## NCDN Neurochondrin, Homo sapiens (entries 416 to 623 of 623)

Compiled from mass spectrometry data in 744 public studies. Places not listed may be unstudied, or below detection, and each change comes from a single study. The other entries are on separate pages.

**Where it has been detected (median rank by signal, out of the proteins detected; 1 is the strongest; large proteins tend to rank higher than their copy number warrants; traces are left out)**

  neural stem cells  rank 4600 of 8400 (2 studies, 4600 to 4700)
  bronchial epithelial cells  rank 3700 of 5500 (1 study)
  RCC4 cells  rank 4000 of 6300 (1 study)
  bone marrow mesenchymal stem cells  rank 3800 of 5500 (2 studies, 2800 to 4800)
  memory T cells  rank 3800 of 5500 (1 study)
  EA.hy926 cells  rank 4600 of 7900 (2 studies, 3800 to 5400)
  KYSE-270 cells  rank 4700 of 8300 (1 study)
  HepG2 cells  rank 4700 of 8200 (8 studies, middle half 3800 to 5300)
  Caco-2 cells (Homo sapiens with Severe acute respiratory syndrome coronavirus 2)  rank 4500 of 7400 (1 study)
  thoracic aorta  rank 4300 of 6800 (1 study)
  leukemic stem/progenitor cells  rank 4700 of 7800 (1 study)
  peripheral blood mononuclear cells  rank 4200 of 6300 (1 study)
  Merkel cell carcinoma xenograft tumor (Homo sapiens with Mus musculus)  rank 5500 of 11000 (1 study)
  NCI-H2030 cells  rank 4200 of 6200 (1 study)
  Calu-3 cells  rank 4600 of 7400 (2 studies, 4300 to 5000)
  breast  rank 4400 of 6600 (2 studies, 3700 to 5000)
  proximal tubular epithelial cells  rank 4300 of 6400 (1 study)
  head and neck squamous cell carcinoma tumor  rank 5200 of 9200 (1 study)
  mobilized peripheral blood CD34+ cells  rank 4900 of 8300 (1 study)
  exocrine pancreas  rank 4500 of 6700 (1 study)
  Huh7 cells (Homo sapiens with MERS coronavirus)  rank 4600 of 6900 (1 study)
  MAST109 cells  rank 5200 of 8700 (1 study)
  SW1463 cells  rank 5200 of 8600 (1 study)
  SU.86.86 cells  rank 5000 of 7900 (1 study)
  gastric cancer cell lines  rank 4900 of 7500 (1 study)
  1BR3-hTERT cells  rank 4900 of 7400 (1 study)
  OV231 cells  rank 4900 of 7200 (1 study)
  MFM223 and MDA-MB-231 cells  rank 4800 of 6900 (1 study)
  microglia  rank 5000 of 7200 (1 study)
  T-ALL cells  rank 5100 of 7500 (1 study)
  A549 cells (Homo sapiens with Influenza A virus)  rank 5600 of 8600 (3 studies, 3900 to 5700)
  Mast97 cells  rank 5800 of 8700 (1 study)
  colorectal tumor  rank 6400 of 10000 (1 study)
  KCNR cells  rank 6000 of 8700 (1 study)

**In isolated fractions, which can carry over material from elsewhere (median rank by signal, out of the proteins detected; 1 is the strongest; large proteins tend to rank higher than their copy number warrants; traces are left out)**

  angular gyrus, Sarkosyl-soluble fraction  rank 87 of 4000 (1 study)
  white matter, extracellular vesicles  rank 250 of 3500 (1 study)
  brain, total lysate  rank 160 of 1100 (1 study)
  frontal cortex, high-speed pellet  rank 160 of 1100 (1 study)
  subventricular zone, extracellular matrix  rank 140 of 700 (1 study)
  fetal cortex cerebroids, insoluble extracellular matrix fraction  rank 320 of 2500 (1 study)
  substantia nigra pars compacta, neuromelanin granules  rank 230 of 1200 (1 study)
  cerebral cortex, microvessels  rank 530 of 6100 (1 study)
  cerebral cortex, sarkosyl-insoluble fraction  rank 310 of 1800 (1 study)
  brain, extracellular vesicles  rank 360 of 2400 (2 studies, 340 to 390)
  prefrontal cortex, large extracellular vesicles  rank 240 of 1100 (1 study)
  frontal cortex, extracellular matrix  rank 230 of 900 (1 study)
  cerebral cortex, synaptoneurosomes  rank 670 of 5400 (1 study)
  spinal cord, synaptoneurosomes  rank 710 of 5500 (1 study)
  frontal cortex, sarkosyl-insoluble fraction  rank 530 of 2100 (1 study)
  substantia nigra, neuromelanin granules  rank 520 of 1800 (1 study)
  SHEP21N cells, membranes  rank 720 of 3200 (1 study)
  brain white matter, myelin  rank 860 of 4600 (1 study)
  P493-6 cells, membranes  rank 740 of 2700 (1 study)
  iPSC-derived motor neurons, synaptosomes  rank 870 of 3300 (1 study)
  iPSC-derived cortical neurons, insoluble fraction  rank 920 of 3200 (1 study)
  IMR-90 cells, insoluble fraction  rank 1600 of 7300 (1 study)
  HEK293F cells, cytoplasm  rank 1400 of 5700 (1 study)
  angular gyrus, sarkosyl-insoluble fraction  rank 1800 of 7500 (1 study)
  HEK293T cells, microsomes  rank 1700 of 6400 (1 study)
  K562 cells, NP-40-soluble fraction  rank 1600 of 5400 (1 study)

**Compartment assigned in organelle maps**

  cytosol  U2OS cells, HEK293 cells, CFBE41o- cells, A549 cells

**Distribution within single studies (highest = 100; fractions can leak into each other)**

  HCC1569 cells 100, BT-549 cells 90, SK-BR-3 cells 82, MCF7 cells 75, down to HCC1954 cells 54
  MDA-MB-453 cells 100, BT-549 cells 89, MDA-MB-231 cells 54, MDA-MB-468 cells 54, down to HCC1937 cells 40
  hepatic stellate cells 100, liver sinusoidal endothelial cells 55, Kupffer cells 5
  RKO cells 100, induced pluripotent stem cells 67, HT-29 cells 40
  SET-2 cells 100, MM6 cells 87, OCI-AML3 cells 79, Mono-Mac-6 cells 79, down to NB4 cells 28
  COR-L24 cells 100, TT cells 61, KYSE-270 cells 20, SU.86.86 cells 17
  HEK293T cells 100, SK-N-AS cells 61, CAL-33 cells 57, Jurkat cells 19
  HEK293T cells 100, RPE1 cells 64, HCT116 cells 59, U2OS cells 47
  HLE cells 100, HLF cells 85, PH5CH hepatocytes 49, SNU-182 cells 41, down to HepG2 cells 17
  SK-MEL-2 cells 100, NCI-H1975 cells 94, BLM cells 93, MCF7 cells 79, down to A431 cells 31
  PANC-1 cells 100, HPAC cells 48, SW1990 cells 45, AsPC-1 cells 35, down to Panc 10.05 cells 30
  HLE cells 100, HLF cells 85, PH5CH-LTm cells 60, PH5CM-LTb1 cells 54, down to HepG2 cells 17
  OVSAHO cells 100, KURAMOCHI cells 99, ES-2 cells 50, A2780 cells 36, down to IGROV1 cells 21
  fractions of neural stem cells: cytosol 100, whole 80, nucleus 35
  fractions of HEK293T cells: whole 100, microsomes 91, REEP5-positive ER membrane vesicles 39

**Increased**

  human A1847 ovarian cancer cells | dBET6-resistant vs parental | 2.2-fold (n=4)
  human A1847 ovarian cancer cells | thalidomide-degrader-resistant vs parental | 1.8-fold (n=4)
  primary B cells isolated from human peripheral blood and cultured | EBV infection (2 days) vs uninfected | 2-fold (n=3)
  primary B cells isolated from human peripheral blood and cultured | EBV infection (4 days) vs uninfected | 2.2-fold (n=3)
  primary B cells isolated from human peripheral blood and cultured | EBV infection (7 days) vs uninfected | 1.8-fold (n=3)
  primary B cells isolated from human peripheral blood and cultured | EBV infection (14 days) vs uninfected | 2-fold (n=3)
  primary B cells isolated from human peripheral blood and cultured | EBV infection (28 days) vs uninfected | 2-fold (n=3)
  human BT-549 breast cancer cells vs human MCF-10A breast epithelial cells | BT-549 triple-negative breast cancer cells vs non-tumorigenic MCF-10A cells | 3.7-fold (n=9)
  human Calu-3 cells | SARS-CoV-2 infection (24 h) vs mock | 1.5-fold (n=3)
  human cerebral organoids derived from stem cells | day 120 vs day 0 of differentiation | 1.5-fold (n=4)
  cortical neurons differentiated from human induced pluripotent stem cells vs neural progenitor cells differentiated from human induced pluripotent stem cells | neurons vs neural progenitor cells | 4.5-fold (n=6)
  10-week cortical organoids differentiated from human induced pluripotent stem cells vs human induced pluripotent stem cells (UCLiOO017-A-1 line) | cortical organoids (IDMA medium) vs undifferentiated iPSCs | 6.5-fold (n=3)
  10-week cortical organoids differentiated from human induced pluripotent stem cells vs human induced pluripotent stem cells (UCLiOO017-A-1 line) | cortical organoids (BrainPhys medium) vs undifferentiated iPSCs | 4.5-fold (n=3)
  cultured human cells | covalent PIN1 inhibitor CL41 vs DMSO | 1.3-fold (n=2)
  cultured human cells | covalent PIN1 inhibitor CL71 vs DMSO | 1.3-fold (n=2)
  human neural stem cells differentiated in culture for 14 days vs human neural stem cells in culture | 14 days of differentiation (PBS) vs undifferentiated | 2.3-fold (n=3)
  human neocortex-derived neuroepithelial stem cell cultures | 90 days of differentiation vs undifferentiated stem cells | 2.2-fold (n=3)
  human HCT116 colorectal cancer cells | BRG1 knockout after 8 months vs early time point | 1.3-fold (n=2)
  human HCT116 cells with auxin-inducible degron-tagged UPF1 | auxin-induced UPF1 depletion (24 h) vs DMSO | 1.7-fold (n=4)
  mitochondria isolated from human HEK293 cells | MG132 vs untreated, in wild type | 1.8-fold (n=3)
  human HEK293T cells | abasic-modified miR-34a vs negative control siRNA | 1.4-fold (n=5)
  human HEK293T cells | MG132 vs DMSO in cysteine-free medium | 1.9-fold (n=4)
  lysosomes purified from human HEK293T cells | LYSET knockout vs wild type | 1.8-fold (n=3)
  human embryonic stem cell-derived skeletal muscle myotubes (GENEA016 line) differentiated in culture | testosterone, follistatin and myokine cocktail combined vs untreated | 1.7-fold (n=3)
  human embryonic stem cell-derived skeletal muscle myotubes (GENEA016 line) differentiated in culture | follistatin vs untreated | 1.6-fold (n=3)
  human hTERT RPE-1 retinal pigment epithelial cells | ionizing radiation-induced senescence vs proliferating cells | 1.9-fold (n=4)
  human hiPSC-derived Ngn2-induced neurons vs human hiPSCs | Ngn2-induced neurons (18 days) vs hiPSCs | 3.8-fold (n=2)
  H9 human embryonic stem cells differentiating into induced neurons by NGN2 induction | day 1 vs day 0 of neuronal differentiation | 2-fold (n=2)
  H9 human embryonic stem cells differentiating into induced neurons by NGN2 induction | day 2 vs day 0 of neuronal differentiation | 1.5-fold (n=2)
  H9 human embryonic stem cells differentiating into induced neurons by NGN2 induction | day 6 vs day 0 of neuronal differentiation | 1.4-fold (n=2)
  H9 human embryonic stem cells differentiating into induced neurons by NGN2 induction | day 8 vs day 0 of neuronal differentiation | 1.5-fold (n=2); this study has 2 more such comparisons
  human iPSC-derived NGN2-induced glial-free excitatory neurons (igNeurons) differentiated from iPSCs | 9 days of differentiation vs undifferentiated iPSCs | 2.2-fold (n=3)
  human iPSC-derived NGN2-induced glial-free excitatory neurons (igNeurons) differentiated from iPSCs | day 40 neurons vs undifferentiated iPSCs | 2.1-fold (n=3)
  human iPSC-derived cells carrying doxycycline-inducible NGN2, cultured feeder-free | day 7 of neuronal induction vs undifferentiated iPSCs | 1.7-fold (n=3)
  human iPSC-derived cells carrying doxycycline-inducible NGN2, cultured feeder-free | day 14 of neuronal induction vs undifferentiated iPSCs | 2-fold (n=3)
  human iPSC-derived cardiomyocytes | day 60 vs day 5 of maturation, cTnC D65A mutant | 2.4-fold (n=3)
  human KOLF2.1J iPSCs differentiated into neurons in culture | day 7 of neuronal differentiation vs undifferentiated iPSCs | 1.6-fold (n=5)
  human KOLF2.1J iPSCs differentiated into neurons in culture | day 10 of neuronal differentiation vs undifferentiated iPSCs | 2.6-fold (n=5)
  human KOLF2.1J iPSCs differentiated into neurons in culture | day 14 of neuronal differentiation vs undifferentiated iPSCs | 3.4-fold (n=5)
  human KOLF2.1J iPSCs differentiated into neurons in culture | day 21 of neuronal differentiation vs undifferentiated iPSCs | 3.6-fold (n=5)
  human KOLF2.1J iPSCs differentiated into neurons in culture | day 28 of neuronal differentiation vs undifferentiated iPSCs | 2.7-fold (n=5)
  human NGN3-inducible iPSC-derived neurons (NGN3m line) differentiated in culture | day 5 vs day 0 of doxycycline-induced NGN3 differentiation | 1.6-fold (n=3)
  human NGN3-inducible iPSC-derived neurons (NGN3m line) differentiated in culture | day 5 vs day 3 of doxycycline-induced NGN3 differentiation | 2-fold (n=3)
  human K029A melanoma cells | chronic BRAF-inhibitor resistant vs parental, both DMSO-treated | 1.6-fold (n=3)
  lysosomes isolated by Lyso-IP from human K562 CRISPRi cells (total lysosomal extract) | ATP6V1E1 knockdown vs non-targeting control | 1.7-fold (n=3)
  human K562 chronic myeloid leukemia cells and their imatinib-resistant derivative ImR | imatinib-resistant ImR vs parental K562, both drug-free | 1.6-fold (n=4)
  immortalized human KM155C25 skeletal muscle satellite cells | differentiation day 3 (72 h) vs proliferating myoblasts (day -1) | 1.5-fold (n=3)
  immortalized human KM155C25 skeletal muscle satellite cells | differentiation day 4 (96 h) vs proliferating myoblasts (day -1) | 1.5-fold (n=3)
  human LUHMES cells differentiated towards neurons in culture | day 15 of differentiation vs day 0, wild type | 2-fold (n=3)
  human MDA-MB-231 breast cancer cells | actinomycin D (18 h) vs untreated | 1.5-fold (n=5)
  human MO3.13 oligodendroglial cell line | PMA vs untreated | 1.5-fold (n=3)
  primary human myotubes differentiated in culture from skeletal muscle myoblasts in serum-free medium | day 10 vs day 1 of differentiation, with IGF1 | 1.7-fold (n=4)
  human NCI-H510 small cell lung cancer cells with doxycycline-inducible ONECUT2 | ONECUT2 induction with doxycycline vs uninduced | 1.5-fold (n=4)
  human PC3 prostate cancer cells vs human RWPE-1 benign prostate epithelial cells | PC3 prostate cancer cells vs benign RWPE-1 cells, both in MEM | 2.4-fold (n=3)
  human RPE1 cells arrested in G1 with palbociclib | enlarged cells vs contact-inhibited cells, both in palbociclib for 6 days | 1.4-fold (n=3)
  in vitro differentiated human SGBS adipocytes | 10 µM TBBPA vs DMSO (8 days) | 1.6-fold (n=4)
  human SK-N-BE2 neuroblastoma cells | VZV infection (22 h) vs uninfected | 1.6-fold (n=4)
  intact dorsal forebrain-enriched telencephalic organoids grown from human H9 embryonic stem cells | day 60 vs day 40 | 1.3-fold (n=3)
  intact dorsal forebrain-enriched telencephalic organoids grown from human H9 embryonic stem cells | day 90 vs day 60 | 1.4-fold (n=3)
  human WaGa Merkel cell carcinoma cells | TA shRNA knockdown vs no knockdown, both with doxycycline for 9 days | 1.5-fold (n=3)

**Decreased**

  human A375 melanoma cells | vemurafenib (24 h) vs untreated | 1.5-fold (n=3)
  cultured human cells | STM METTL3 inhibitor vs DMSO | 1.3-fold (n=4)
  embryoid bodies differentiated from human hi12 iPSCs vs human hi12 induced pluripotent stem cells | embryoid bodies vs iPSCs | 1.5-fold (n=3)
  embryoid bodies differentiated from human H9 embryonic stem cells vs human H9 embryonic stem cells | embryoid body differentiation vs undifferentiated stem cells | 1.6-fold (n=3)
  embryoid bodies differentiated from human HS980 embryonic stem cells vs human HS980 embryonic stem cells | embryoid body differentiation vs undifferentiated stem cells | 1.7-fold (n=3)
  human HEK293 cells | MRPS27 knockout vs wild type | 2.7-fold (n=4)
  human HEK293 cells | MRPS31 knockout vs wild type | 2.5-fold (n=4)
  human HEK293 wild-type cells | hypoxia (1% O2, 1 week) vs normoxia (21% O2) | 1.7-fold (n=3)
  human HEK293T cells | chronic heat stress 39 °C for 1 day vs 37 °C, Hsp90α knockout | 1.5-fold (n=3)
  human HEK293T cells | chronic heat stress 39 °C for 1 day vs 37 °C, Hsp90β knockout | 1.5-fold (n=3)
  human HEK293T cells | cPDS vs untreated | 1.6-fold (n=5)
  human HEK293T cells | NDUFB10 knockout vs wild type | 1.6-fold (n=3)
  human induced pluripotent stem cells undergoing hepatogenic differentiation | day 20 of HC3X differentiation vs day 0 undifferentiated | 2.2-fold (n=4)
  human induced pluripotent stem cells 201B7 vs human dermal fibroblasts HDF1388 in culture | iPSC 201B7 vs parental dermal fibroblasts | 2-fold (n=3)
  human induced pluripotent stem cells differentiated into keratinocytes in culture | day 17 of differentiation vs day 0 | 2-fold (n=5)
  human Ff-I01 iPSCs differentiated into hepatocyte-like cells in 2D culture | day 4 of differentiation vs day 0 iPSCs | 2.4-fold (n=2)
  human Ff-I01 iPSCs differentiated into hepatocyte-like cells in 2D culture | day 7 of differentiation vs day 0 iPSCs | 4.2-fold (n=3)
  human Ff-I01 iPSCs differentiated into hepatocyte-like cells in 2D culture | day 9 of differentiation vs day 0 iPSCs | 3.9-fold (n=3)
  human Ff-I01 iPSCs differentiated into hepatocyte-like cells in 2D culture | day 11 of differentiation vs day 0 iPSCs | 5.6-fold (n=3); this study has 3 more such comparisons
  human LNCaP cells | compound T (48 h) vs DMSO | 1.8-fold (n=3)
  monocyte-derived myeloid cells from healthy human blood donors vs monocytes from healthy human blood donors | M1 macrophages vs monocytes | 1.9-fold (n=3)
  cytosolic fraction of human MB135 myoblasts with inducible PABPN1 Ala16 | doxycycline-induced expanded PABPN1 (Ala16) vs vehicle | 2.2-fold (n=3)
  human MCF7 breast cancer cells | tamoxifen-resistant (TAMR) vs parental, both serum-starved and unstimulated | 1.6-fold (n=3)
  human MM.1S multiple myeloma cells | E14 (1 µM, 18 h) vs DMSO | 1.5-fold (n=4)
  human MOLM-14 acute myeloid leukemia cells | 100 nM crenolanib vs DMSO control | 1.4-fold (n=3)
  human MOLM-14 acute myeloid leukemia cells | crenolanib plus HPI-1 combination vs DMSO control | 1.3-fold (n=3)
  human NCI-H1944 lung adenocarcinoma cells | IFN-γ (48 h) vs no IFN-γ, both with negative control siRNA | 1.4-fold (n=3)
  hSYN1::dTomato-positive cells FACS-sorted from telencephalic organoids grown from human H9 dual reporter stem cells | day 120 vs day 40 in hSYN1::dTomato+ neurons | 1.3-fold (n=3)
  human SH-SY5Y neuroblastoma cells | retinoic acid (7 days) vs vehicle | quantified only in vehicle 7 d (n=3)
  human SH-SY5Y neuroblastoma cells | retinoic acid in 10% FBS for 6 days vs undifferentiated | 2.1-fold (n=3)
  human SH-SY5Y neuroblastoma cells | retinoic acid then retinoic acid plus TPA in 10% FBS for 6 days vs undifferentiated | 2.6-fold (n=3)
  human SH-SY5Y neuroblastoma cells | retinoic acid in 3% FBS for 6 days vs undifferentiated | 1.7-fold (n=3)
  human SH-SY5Y neuroblastoma cells | retinoic acid then retinoic acid plus TPA in 3% FBS for 6 days vs undifferentiated | 1.6-fold (n=3)
  human pluripotent stem cells differentiating into cerebral organoids | 4 days vs 0 min of differentiation | 1.5-fold (n=4)
  human pluripotent stem cells differentiating into cerebral organoids | 8 days vs 0 min of differentiation | 1.4-fold (n=4)
  human SW1222 colorectal cancer cells | acidic pH 6.4 vs pH 7.4, both in hypoxia | 1.5-fold (n=3)
  human THP-1 cells | Semliki Forest virus infection vs mock | 1.5-fold (n=4)
  PMA-differentiated human THP-1 macrophages | MVA infection (12 h) vs mock-infected (12 h) | 1.4-fold (n=2)
  PMA-differentiated human THP-1 macrophages | MVA infection with cytosine arabinoside (12 h) vs mock-infected (12 h) | 1.4-fold (n=2)

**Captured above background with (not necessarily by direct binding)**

  anti-FLAG pull-downs from human 293FT cells | FLAG-SPSB1 pull-down vs empty vector pull-down | quantified only in SPSB1 bait (n=4)
  APEX2 proximity-labelling streptavidin pull-downs from human HEK293 Flp-In T-REx cells | APEX2-ULK1 vs APEX2 alone, both with FIP200 siRNA | 2.4-fold (n=3)
  Strep-Tactin pull-downs from human HEK293T whole cell extract | Strep-tagged ubiquitin pull-down vs empty beads | quantified only in Ub wild type (n=3)
  GFP-Trap pull-downs from human HEK293T cells transiently expressing split-Venus constructs | ARL6IP1-FAM134B heterodimer (V1-ARL6IP1/V2-FAM134B) pull-down vs Venus control | 2.9-fold (n=3)
  anti-FLAG pull-downs from human HEK293T cells | NUDT5 Y74F-3xFlag pull-down vs untagged control pull-down | 2.5-fold (n=3, technical repeats)
  anti-FLAG pull-downs from human MDA-MB-231 cells | Flag-UBL3 pull-down vs Flag-UBL3 C113/114A mutant pull-down | quantified only in Flag-UBL3 (n=3)
  anti-GFP pull-downs from human MDA-MB-231 breast cancer cells stably expressing GFP or GFP-PRICKLE1 | GFP-PRICKLE1 pull-down vs GFP alone | quantified only in GFP-PRICKLE1 (n=2)

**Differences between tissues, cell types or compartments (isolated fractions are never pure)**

  Homo sapiens CD4+ T cells | nucleus vs cytosol, resting cells | 1.6-fold lower (n=3)
  Homo sapiens CD4+ T cells | membrane/organelle fraction vs cytosol, resting cells | 2.3-fold lower (n=3)
  cortical brain tissue of healthy adult humans | isolated cerebral vessels vs bulk cortical tissue | 2.3-fold lower (n=4)
  microdissected layers of human developing neocortex | cortical plate vs ventricular zone | 8-fold higher (n=4, technical repeats)
  Homo sapiens HEK293F cells | nuclear fraction vs cytoplasmic fraction | 4.9-fold lower (n=4)
  human HEK293T cells expressing cleavable epitope-tagged SEC61b | microsomes vs cell lysate | 1.3-fold lower (n=3)
  Homo sapiens | hepatic stellate cells vs hepatocytes | quantified only in Stellate cells (n=3)
  Homo sapiens | HepG2 cells vs PH5CH hepatocytes | 3-fold lower (n=3)
  Homo sapiens | HLE cells vs PH5CH hepatocytes | 2-fold higher (n=3)
  Homo sapiens | HT-29 cells vs iPSCs | 1.7-fold lower (n=3)
  Homo sapiens | Huh-7 Lunet hepatoma cells vs HEK293 cells | 3.9-fold lower (n=4)
  Homo sapiens | KURAMOCHI vs NIHOVCAR3 cells | 2.8-fold higher (n=6)
  Homo sapiens | KURAMOCHI vs CAOV3 cells | 3.6-fold higher (n=6)
  human neural stem cells | nucleus vs whole cell input | 2-fold lower (n=4)
  human neural stem cells | nucleus vs cytosol | 2.7-fold lower (n=4)
  Homo sapiens | hSYN1::dTomato+ neurons vs SOX2::EGFP+ progenitors at day 40 | 2-fold higher (n=3)
  Homo sapiens | hSYN1::dTomato+ neurons vs SOX2::EGFP+ progenitors at day 60 | 2.1-fold higher (n=3)
  Homo sapiens | hSYN1::dTomato+ neurons vs SOX2::EGFP+ progenitors at day 90 | 1.8-fold higher (n=3)
  Homo sapiens | hSYN1::dTomato+ neurons vs SOX2::EGFP+ progenitors at day 120 | 1.5-fold higher (n=3)
  Homo sapiens | islets vs exocrine tissue, non-pregnant | 1.9-fold higher (n=6)
  Homo sapiens | RKO cells vs iPSCs | 1.5-fold higher (n=3)

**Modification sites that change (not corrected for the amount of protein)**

  S2 phosphorylation (Q9UBB6): human ACHN kidney cancer cells with scrambled shRNA | 24 h after ionizing irradiation vs not irradiated, scrambled shRNA | 3.1-fold higher (n=4)
  S2 phosphorylation (Q9UBB6): human cardiac myocytes (HCM) in culture | 10% serum (10 min) vs untreated | 2.7-fold lower (n=4)
  S2 phosphorylation (Q9UBB6): human DLD-1 cells | 10% serum (10 min) vs untreated | 3.3-fold lower (n=4)
  S2 phosphorylation (Q9UBB6): human ML-1 cells | 10% serum (10 min) vs untreated | 1.7-fold lower (n=4)
  S2 phosphorylation (Q9UBB6): human retinal pigment epithelial cells | okadaic acid vs untreated | 2.1-fold higher (n=3)